## Gallus gallus ATG7, Ubiquitin-like modifier-activating enzyme ATG7 [Q5ZKY2]

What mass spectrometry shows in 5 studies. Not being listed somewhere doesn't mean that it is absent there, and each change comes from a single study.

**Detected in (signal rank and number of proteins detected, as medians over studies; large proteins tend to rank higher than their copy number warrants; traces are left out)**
• bursa of Fabricius (Gallus gallus with Reticuloendotheliosis virus) | rank 1800 of 5600 (1 study)
• brain | rank 2100 of 6300 (1 study)
• DT40 cells | rank 2400 of 5100 (2 studies, 1700 to 3000)
• liver | rank 3200 of 5300 (1 study)